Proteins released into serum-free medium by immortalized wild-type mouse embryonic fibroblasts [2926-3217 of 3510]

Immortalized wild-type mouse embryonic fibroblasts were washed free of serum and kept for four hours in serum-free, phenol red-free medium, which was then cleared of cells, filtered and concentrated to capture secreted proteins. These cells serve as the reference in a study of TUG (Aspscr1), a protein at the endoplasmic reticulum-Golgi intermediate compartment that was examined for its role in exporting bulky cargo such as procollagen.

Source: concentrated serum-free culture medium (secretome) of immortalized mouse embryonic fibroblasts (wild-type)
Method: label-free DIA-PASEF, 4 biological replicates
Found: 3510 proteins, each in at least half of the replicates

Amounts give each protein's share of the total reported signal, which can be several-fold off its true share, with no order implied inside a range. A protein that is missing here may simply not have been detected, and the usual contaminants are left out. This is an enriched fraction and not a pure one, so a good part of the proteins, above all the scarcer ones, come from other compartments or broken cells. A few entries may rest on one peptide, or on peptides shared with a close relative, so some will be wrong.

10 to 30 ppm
Abhd11, sn-1-specific diacylglycerol lipase ABHD11: known location: mitochondrion
Adrm1, Proteasomal ubiquitin receptor ADRM1: known location: cytoplasm and nucleus
Aida, Axin interactor, dorsalization-associated protein
Anapc4, Anaphase-promoting complex subunit 4: known location: nucleus
Anapc5, Anaphase-promoting complex subunit 5: known location: nucleus and cytoplasm
Angpt1, Angiopoietin-1: known location: secreted
Anxa7, Annexin A7
Arf5, ADP-ribosylation factor 5: known location: Golgi and cytoplasm
Arhgap17, Rho GTPase-activating protein 17: known location: membrane and cytoplasm
Arhgef25, Rho guanine nucleotide exchange factor 25: known location: cytoplasm and myofibril
Arl1, ADP-ribosylation factor-like protein 1: known location: Golgi and membrane
Armt1, Damage-control phosphatase ARMT1
Asap1, Arf-GAP with SH3 domain, ANK repeat and PH domain-containing protein 1: known location: cytoplasm and membrane
Atg16l1, Autophagy-related protein 16-1: known location: cytoplasm and preautophagosomal structure membrane
Atg7, Ubiquitin-like modifier-activating enzyme ATG7: known location: cytoplasm and preautophagosomal structure
Atp6v1d, V-type proton ATPase subunit D: known location: membrane and cytoplasmic vesicle
Aven, Cell death regulator Aven: known location: endomembrane system
Bod1l, Biorientation of chromosomes in cell division protein 1-like 1: known location: chromosome
Brap, BRCA1-associated protein: known location: cytoplasm
Brd4, Bromodomain-containing protein 4: known location: nucleus and chromosome
Cab39l, Calcium-binding protein 39-like
Carnmt1, Carnosine N-methyltransferase: known location: cytoplasm and cytosol
Castor2, Cytosolic arginine sensor for mTORC1 subunit 2: known location: cytoplasm and cytosol
Cbl, E3 ubiquitin-protein ligase CBL: known location: cytoplasm and cell membrane
Ccar1, Cell division cycle and apoptosis regulator protein 1: known location: cytoplasm and perinuclear region
CDC23, Cell division cycle protein 23 homolog
Cdkn2aip, CDKN2A-interacting protein: known location: nucleus and nucleoplasm
Chka, Choline kinase alpha: known location: cytoplasm and cytosol
Cit, Citron Rho-interacting kinase: known location: cytoplasm
Cmas, N-acylneuraminate cytidylyltransferase: known location: nucleus
CNOT7, CCR4-NOT transcription complex subunit 7: known location: nucleus and cytoplasm
Commd5, COMM domain-containing protein 5: known location: nucleus and cytoplasm
COMMD7, COMM domain-containing protein 7: known location: cytoplasmic vesicle
CPSF3, Cleavage and polyadenylation specificity factor subunit 3: known location: nucleus
Cpsf7, Cleavage and polyadenylation specificity factor subunit 7: known location: nucleus and cytoplasm
CREB1, Cyclic AMP-responsive element-binding protein 1: known location: nucleus
CSNK1A1, Casein kinase I isoform alpha: known location: cytoplasm and cytoskeleton
Csnk2a2, Casein kinase II subunit alpha': known location: nucleus and cytoplasm
Cttnbp2nl, CTTNBP2 N-terminal-like protein: known location: cell projection and lamellipodium
Cuedc2, CUE domain-containing protein 2: known location: cytoplasm and nucleus
Dclk1, Serine/threonine-protein kinase DCLK1
Ddx18, ATP-dependent RNA helicase DDX18: known location: nucleus and nucleolus
Ddx27, Probable ATP-dependent RNA helicase DDX27: known location: nucleus and nucleolus
Dennd10, DENN domain-containing protein 10: known location: late endosome
Dlg3, Disks large homolog 3
Dnajb4, DnaJ homolog subfamily B member 4: known location: cytoplasm and cell membrane
Dxo, Decapping and exoribonuclease protein: known location: nucleus
Dynlt1, Dynein light chain Tctex-type 1: known location: Golgi and cytoplasm
Eif2ak2, Interferon-induced, double-stranded RNA-activated protein kinase: known location: cytoplasm and nucleus
Eif2b1, Translation initiation factor eIF2B subunit alpha: known location: cytoplasm and cytosol
Eif4e2, Eukaryotic translation initiation factor 4E type 2: known location: cytoplasm and p-body
Elac2, Zinc phosphodiesterase ELAC protein 2: known location: mitochondrion and nucleus
Elp5, Elongator complex protein 5: known location: nucleus and cytoplasm
Epn1, Epsin-1: known location: cytoplasm and cell membrane
Esf1, ESF1 homolog: known location: nucleus and nucleolus
Fahd1, Oxaloacetate tautomerase FAHD1, mitochondrial: known location: mitochondrion and cytoplasm
Fen1, Flap endonuclease 1: known location: nucleus and nucleolus
Fer, Tyrosine-protein kinase Fer: known location: cytoplasm and cytoskeleton
Fmod, Fibromodulin: known location: secreted and extracellular space
Fto, Alpha-ketoglutarate-dependent dioxygenase FTO: known location: nucleus and cytoplasm
Fxr2, RNA-binding protein FXR2: known location: cytoplasm and cytoplasmic ribonucleoprotein granule
Git1, ARF GTPase-activating protein GIT1: known location: cytoplasm and presynapse
Gmpr, GMP reductase 1
Gnl3, Guanine nucleotide-binding protein-like 3: known location: nucleus and nucleolus
Gpx4, Phospholipid hydroperoxide glutathione peroxidase GPX4: known location: mitochondrion and cytoplasm
Grcc10, Protein C10: known location: cytoplasm
Gripap1, GRIP1-associated protein 1: known location: early endosome membrane and recycling endosome membrane
Grsf1, G-rich sequence factor 1: known location: mitochondrion
Gsk3a, Glycogen synthase kinase-3 alpha
Gstt3, Glutathione S-transferase theta-3: known location: cytoplasm
Gtpbp1, GTP-binding protein 1: known location: cytoplasm
H1-0, Histone H1.0: known location: nucleus and chromosome
Heatr5b, HEAT repeat-containing protein 5B: known location: cytoplasm and perinuclear region
HIKESHI, Protein Hikeshi: known location: cytoplasm and cytosol
Hook3, Protein Hook homolog 3: known location: cytoplasm and cytoskeleton
Hs6st2, Heparan-sulfate 6-O-sulfotransferase 2: known location: membrane
Hspa2, Heat shock-related 70 kDa protein 2: known location: cytoplasm and cytoskeleton
Igf1, Insulin-like growth factor 1: known location: secreted
Impact, Protein IMPACT: known location: cytoplasm
Inhba, Inhibin beta A chain: known location: secreted
Inppl1, Phosphatidylinositol 3,4,5-trisphosphate 5-phosphatase 2: known location: cytoplasm and cytosol
Kctd10, BTB/POZ domain-containing adapter for CUL3-mediated RhoA degradation protein 3: known location: nucleus
Kif11, Kinesin-like protein KIF11: known location: cytoplasm and cytoskeleton
Kif13a, Kinesin-like protein KIF13A: known location: Golgi and cytoplasm
Larp4b, La-related protein 4B: known location: cytoplasm and cytosol
Las1l, Ribosomal biogenesis protein LAS1L: known location: nucleus and nucleolus
Lonp1, Lon protease homolog, mitochondrial: known location: mitochondrion
Ltv1, Protein LTV1 homolog
MAFF, Transcription factor MafF: known location: nucleus
Map2, Microtubule-associated protein 2: known location: cytoplasm and cytoskeleton
Map6, Microtubule-associated protein 6: known location: cytoplasm and cytoskeleton
Mettl16, RNA N(6)-adenosine-methyltransferase METTL16: known location: nucleus and cytoplasm
Mis18bp1, Mis18-binding protein 1: known location: nucleus and chromosome
Mospd2, Motile sperm domain-containing protein 2: known location: endoplasmic reticulum
Msrb1, Methionine-R-sulfoxide reductase B1: known location: cytoplasm and nucleus
Mtmr9, Myotubularin-related protein 9: known location: cytoplasm and cell projection
Mzt1, Mitotic-spindle organizing protein 1: known location: cytoplasm and cytoskeleton
Ncs1, Neuronal calcium sensor 1: known location: Golgi and postsynaptic density
Nfkb2, Nuclear factor NF-kappa-B p100 subunit: known location: nucleus and cytoplasm
Nipsnap3b, Protein NipSnap homolog 3B: known location: cytoplasm and cytosol
Nol11, Nucleolar protein 11: known location: nucleus and nucleolus
Notch2, Neurogenic locus notch homolog protein 2: known location: cell membrane and nucleus
Nup58, Nucleoporin p58/p45: known location: nucleus and nuclear pore complex
Nxf1, Nuclear RNA export factor 1: known location: nucleus and nucleoplasm
Oplah, 5-oxoprolinase: known location: cytoplasm and cytosol
P3h1, Prolyl 3-hydroxylase 1: known location: endoplasmic reticulum and secreted
PDZD11, PDZ domain-containing protein 11: known location: cytoplasm and cell junction
Pes1, Pescadillo homolog: known location: nucleus and nucleolus
PFN2, Profilin-2: known location: cytoplasm and cytoskeleton
Plbd1, Phospholipase B-like 1: known location: lysosome
Pold2, DNA polymerase delta subunit 2: known location: nucleus
Ppil3, Peptidyl-prolyl cis-trans isomerase-like 3
Ppp4r3b, Serine/threonine-protein phosphatase 4 regulatory subunit 3B: known location: cytoplasm and cytoskeleton
Prkag2, 5'-AMP-activated protein kinase subunit gamma-2
Prkar2a, cAMP-dependent protein kinase type II-alpha regulatory subunit: known location: cytoplasm and cell membrane
Prorsd1, Prolyl-tRNA synthetase associated domain-containing protein 1
Psmg1, Proteasome assembly chaperone 1: known location: cytoplasm and endoplasmic reticulum
Ptpn12, Tyrosine-protein phosphatase non-receptor type 12: known location: cytoplasm and cell junction
Pxn, Paxillin: known location: cytoplasm and cytoskeleton
PYCR2/PYCR1, Pyrroline-5-carboxylate reductase 2: known location: cytoplasm and mitochondrion
QKI, KH domain-containing RNA-binding protein QKI: known location: nucleus and cytoplasm
Rab34, Ras-related protein Rab-34: known location: cytoplasm and Golgi
Rab4b, Ras-related protein Rab-4B: known location: cell membrane and early endosome membrane
Rabepk, Rab9 effector protein with kelch motifs: known location: cytoplasm and endosome membrane
Racgap1, Rac GTPase-activating protein 1: known location: nucleus and cytoplasm
Rbfox2, RNA binding protein fox-1 homolog 2: known location: nucleus and cytoplasm
Rcc1, Regulator of chromosome condensation: known location: nucleus and chromosome
Rfx1, MHC class II regulatory factor RFX1: known location: nucleus
Rmdn1, Regulator of microtubule dynamics protein 1: known location: cytoplasm and cytoskeleton
Rnaseh2b, Ribonuclease H2 subunit B: known location: nucleus
Rpp30, Ribonuclease P protein subunit p30: known location: nucleus and nucleolus
Rrp12, RRP12-like protein: known location: nucleus and nucleolus
S100A16, Protein S100-A16: known location: nucleus and nucleolus
Saal1, Protein SAAL1: known location: nucleus
Sardh, Sarcosine dehydrogenase, mitochondrial: known location: mitochondrion
Sart1, U4/U6.U5 tri-snRNP-associated protein 1: known location: nucleus
Scoc, Short coiled-coil protein: known location: Golgi and cytoplasm
Sema5a, Semaphorin-5A: known location: membrane
Shc1, SHC-transforming protein 1: known location: cytoplasm and cell junction
Slbp, Histone RNA hairpin-binding protein: known location: cytoplasm and nucleus
Smchd1, Structural maintenance of chromosomes flexible hinge domain-containing protein 1: known location: chromosome
Snrnp27, U4/U6.U5 small nuclear ribonucleoprotein 27 kDa protein: known location: nucleus
Sntb2, Beta-2-syntrophin: known location: membrane and cytoplasmic vesicle
Son, Protein SON: known location: nucleus
Spart, Spartin: known location: cytoplasm and midbody
Specc1, Cytospin-B: known location: nucleus and membrane
SSNA1, Microtubule nucleation factor SSNA1: known location: nucleus and cytoplasm
Stat1, Signal transducer and activator of transcription 1: known location: cytoplasm and nucleus
Sugp1, SURP and G-patch domain-containing protein 1: known location: nucleus
Sympk, Symplekin: known location: cytoplasm and cytoskeleton
Tcerg1, Transcription elongation regulator 1: known location: nucleus
Tm9sf2, Transmembrane 9 superfamily member 2: known location: endosome membrane and Golgi
Tnfsf12, Tumor necrosis factor ligand superfamily member 12: known location: cell membrane and secreted
Tor1b, Torsin-1B: known location: endoplasmic reticulum and nucleus
Tpd52l1, Tumor protein D53
Tpmt, Thiopurine S-methyltransferase: known location: cytoplasm
Trip13, Pachytene checkpoint protein 2 homolog
Trmt1, tRNA (guanine(26)-N(2))-dimethyltransferase: known location: mitochondrion and nucleus
Trmt6, tRNA (adenine(58)-N(1))-methyltransferase non-catalytic subunit TRM6: known location: nucleus
Tsc22d2, TSC22 domain family protein 2
Ttc33, Tetratricopeptide repeat protein 33
Txlna, Alpha-taxilin
Ube2a, Ubiquitin-conjugating enzyme E2 A: known location: late endosome and lysosome
Ube2g1, Ubiquitin-conjugating enzyme E2 G1
UBL7, Ubiquitin-like protein 7
Ubr5, E3 ubiquitin-protein ligase UBR5: known location: nucleus and cytoplasm
Ubtf, Nucleolar transcription factor 1: known location: nucleus and nucleolus
Ubxn4, UBX domain-containing protein 4: known location: endoplasmic reticulum and nucleus
Unc119b, Protein unc-119 homolog B: known location: cell projection and cilium
Usp19, Ubiquitin carboxyl-terminal hydrolase 19: known location: endoplasmic reticulum
Utp25, U3 small nucleolar RNA-associated protein 25 homolog: known location: nucleus and nucleolus
Vamp7, Vesicle-associated membrane protein 7: known location: cytoplasmic vesicle and secretory vesicle membrane
Washc2, WASH complex subunit 2: known location: early endosome membrane and cell membrane
Wasl, Actin nucleation-promoting factor WASL: known location: cytoplasm and cytoskeleton
Wbp11, WW domain-binding protein 11: known location: nucleus and cytoplasm
Wdr11, WD repeat-containing protein 11: known location: cytoplasm and cytoskeleton
Wdr3, WD repeat-containing protein 3: known location: nucleus and nucleolus
Wfs1, Wolframin: known location: endoplasmic reticulum and cytoplasmic vesicle
Ythdf1, YTH domain-containing family protein 1: known location: cytoplasm and p-body
Zdhhc5, Palmitoyltransferase ZDHHC5: known location: cell membrane
Zftraf1, Zinc finger TRAF-type-containing protein 1: known location: cytoplasm and perinuclear region

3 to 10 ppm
Aagab, Alpha- and gamma-adaptin-binding protein p34: known location: cytoplasm and cytosol
Adprm, Manganese-dependent ADP-ribose/CDP-alcohol diphosphatase
Aimp2, Aminoacyl tRNA synthase complex-interacting multifunctional protein 2: known location: cytoplasm and cytosol
Akap8, A-kinase anchor protein 8: known location: nucleus and nucleolus
Anapc1, Anaphase-promoting complex subunit 1
Ap3b2, AP-3 complex subunit beta-2: known location: cytoplasmic vesicle and clathrin-coated vesicle membrane
AP3M1, AP-3 complex subunit mu-1: known location: Golgi and cytoplasmic vesicle membrane
Arhgap18, Rho GTPase-activating protein 18: known location: cytoplasm
ATG5, Autophagy protein 5: known location: cytoplasm and preautophagosomal structure membrane
Atrx, Transcriptional regulator ATRX: known location: nucleus and chromosome
Brix1, Ribosome biogenesis protein BRX1 homolog: known location: nucleus and nucleolus
Ccdc43, Coiled-coil domain-containing protein 43
Ccz1, Vacuolar fusion protein CCZ1 homolog: known location: lysosome
Cd151, CD151 antigen: known location: cell membrane
Cdc26, Anaphase-promoting complex subunit CDC26: known location: nucleus
Cdc73, Parafibromin: known location: nucleus
Cdk11b, Cyclin-dependent kinase 11B
Cdkn1b, Cyclin-dependent kinase inhibitor 1B: known location: nucleus and cytoplasm
Cep43, Centrosomal protein 43: known location: cytoplasm and cytoskeleton
Clec11a, C-type lectin domain family 11 member A: known location: cytoplasm and secreted
CLINT1, Clathrin interactor 1: known location: cytoplasm and perinuclear region
Coprs, Coordinator of PRMT5 and differentiation stimulator: known location: nucleus
Cpsf2, Cleavage and polyadenylation specificity factor subunit 2: known location: nucleus
Cyb5r4, Cytochrome b5 reductase 4: known location: endoplasmic reticulum
Dbr1, Lariat debranching enzyme: known location: nucleus
Ddx46, Probable ATP-dependent RNA helicase DDX46: known location: nucleus and cajal body
Dhx29, ATP-dependent RNA helicase DHX29: known location: cytoplasm
Dlgap5, Disks large-associated protein 5: known location: nucleus and cytoplasm
EED, Polycomb protein EED: known location: nucleus
Eif4ebp2, Eukaryotic translation initiation factor 4E-binding protein 2: known location: cytoplasm and nucleus
Eml3, Echinoderm microtubule-associated protein-like 3: known location: cytoplasm and cytoskeleton
Exosc6, Exosome complex component MTR3: known location: cytoplasm and nucleus
Fdx2, Ferredoxin-2, mitochondrial: known location: mitochondrion
Fez2, Fasciculation and elongation protein zeta-2
Fhod1, FH1/FH2 domain-containing protein 1: known location: cytoplasm and cytosol
Gabpa, GA-binding protein alpha chain: known location: nucleus
Gfm1, Elongation factor G, mitochondrial: known location: mitochondrion
Glrx, Glutaredoxin-1: known location: cytoplasm
Gtf2a2, Transcription initiation factor IIA subunit 2: known location: nucleus
Gtf2b, Transcription initiation factor IIB: known location: nucleus and chromosome
H2AZ1/H2AZ2, Histone H2A.Z: known location: nucleus and chromosome
Herc4, Probable E3 ubiquitin-protein ligase HERC4: known location: cytoplasm and cytosol
Hspa12a, Heat shock 70 kDa protein 12A: known location: cytoplasm and nucleus
Ints3, Integrator complex subunit 3: known location: nucleus and cytoplasm
Irf2bp2, Interferon regulatory factor 2-binding protein 2: known location: cytoplasm and nucleus
Junb, Transcription factor JunB: known location: nucleus
Kazald1, Kazal-type serine protease inhibitor domain-containing protein 1: known location: secreted and extracellular space
Kcnk4, Potassium channel subfamily K member 4: known location: cell membrane and cell projection
Kdm2a, Lysine-specific demethylase 2A: known location: nucleus and nucleoplasm
Kif4, Chromosome-associated kinesin KIF4: known location: nucleus and chromosome
LBH, Protein LBH: known location: nucleus and cytoplasm
Llgl1, Lethal(2) giant larvae protein homolog 1: known location: early endosome membrane and Golgi
Maged1, Melanoma-associated antigen D1: known location: nucleus and cytoplasm
Map2k2, Dual specificity mitogen-activated protein kinase kinase 2: known location: cytoplasm and membrane
Mbd3, Methyl-CpG-binding domain protein 3: known location: nucleus and chromosome
Micall2, MICAL-like protein 2: known location: cell membrane and cell junction
Mnat1, CDK-activating kinase assembly factor MAT1: known location: nucleus
Msto1, Protein misato homolog 1: known location: mitochondrion and cytoplasm
Mylk, Myosin light chain kinase, smooth muscle: known location: cytoplasm and cell projection
Nckipsd, NCK-interacting protein with SH3 domain: known location: nucleus
Ncor2, Nuclear receptor corepressor 2: known location: nucleus
Nectin1, Nectin-1: known location: cell membrane and cell junction
Nudt16, U8 snoRNA-decapping enzyme: known location: nucleus and nucleolus
Nup107, Nuclear pore complex protein Nup107: known location: nucleus and nuclear pore complex
Nup50, Nuclear pore complex protein Nup50: known location: nucleus and nuclear pore complex
Otulin, Ubiquitin thioesterase otulin: known location: cytoplasm
Pals2, Protein PALS2: known location: membrane
Pard3, Partitioning defective 3 homolog: known location: cytoplasm and endomembrane system
Pfkm, ATP-dependent 6-phosphofructokinase, muscle type: known location: cytoplasm and cell projection
Pfkp, ATP-dependent 6-phosphofructokinase, platelet type: known location: cytoplasm
Pgam5, Serine/threonine-protein phosphatase PGAM5, mitochondrial: known location: mitochondrion
Phax, Phosphorylated adapter RNA export protein: known location: nucleus and nucleoplasm
Pik3r4, Phosphoinositide 3-kinase regulatory subunit 4: known location: late endosome and cytoplasmic vesicle
Pnkp, Bifunctional polynucleotide phosphatase/kinase: known location: nucleus
Ppil2, RING-type E3 ubiquitin-protein ligase PPIL2: known location: nucleus
Ppp6r1, Serine/threonine-protein phosphatase 6 regulatory subunit 1: known location: cytoplasm
PRKAB1, 5'-AMP-activated protein kinase subunit beta-1
Pyroxd1, Pyridine nucleotide-disulfide oxidoreductase domain-containing protein 1: known location: nucleus and cytoplasm
Rab31, Ras-related protein Rab-31: known location: early endosome and Golgi
Ramp3, Receptor activity-modifying protein 3: known location: cell membrane and membrane
Rbm25, RNA-binding protein 25: known location: nucleus and cytoplasm
Ric8a, Chaperone Ric-8A: known location: cytoplasm and cell cortex
Rif1, Telomere-associated protein RIF1: known location: nucleus and chromosome
Rnf25, E3 ubiquitin-protein ligase RNF25: known location: cytoplasm
Rprd1a, Regulation of nuclear pre-mRNA domain-containing protein 1A: known location: nucleus
Scrn2, Secernin-2
Serf1/Serf2, Small EDRK-rich factor 1: known location: cytoplasm and cytosol
Slc7a6os, Probable RNA polymerase II nuclear localization protein SLC7A6OS: known location: cytoplasm and nucleus
Spon2, Spondin-2: known location: secreted and extracellular space
Srpk1, SRSF protein kinase 1: known location: cytoplasm and nucleus
Stard5, StAR-related lipid transfer protein 5
Strn4, Striatin-4: known location: cytoplasm and membrane
Sufu, Suppressor of fused homolog: known location: cytoplasm and nucleus
Tbl1xr1, F-box-like/WD repeat-containing protein TBL1XR1: known location: nucleus
Thumpd3, tRNA (guanine(6)-N(2))-methyltransferase THUMP3: known location: cytoplasm
Traf2, TNF receptor-associated factor 2: known location: cytoplasm
TUBB3, Tubulin beta-3 chain: known location: cytoplasm and cytoskeleton
UBE2F, NEDD8-conjugating enzyme UBE2F
Uevld, Ubiquitin-conjugating enzyme E2 variant 3
Uprt, Uracil phosphoribosyltransferase homolog: known location: cytoplasm and nucleus
Usp24, Ubiquitin carboxyl-terminal hydrolase 24
Wbp4, WW domain-binding protein 4: known location: nucleus
Wipi2, WD repeat domain phosphoinositide-interacting protein 2: known location: preautophagosomal structure membrane
Wrnip1, ATPase WRNIP1: known location: nucleus and cytoplasm
Xrcc5, X-ray repair cross-complementing protein 5: known location: nucleus and nucleolus
Xrn1, 5'-3' exoribonuclease 1: known location: cytoplasm
Zc3h11a, Zinc finger CCCH domain-containing protein 11A: known location: nucleus
Zc3h18, Zinc finger CCCH domain-containing protein 18: known location: nucleus
Zfand5, AN1-type zinc finger protein 5: known location: cytoplasm
Zmat2, Zinc finger matrin-type protein 2: known location: nucleus
Znf330, Zinc finger protein 330: known location: nucleus and nucleolus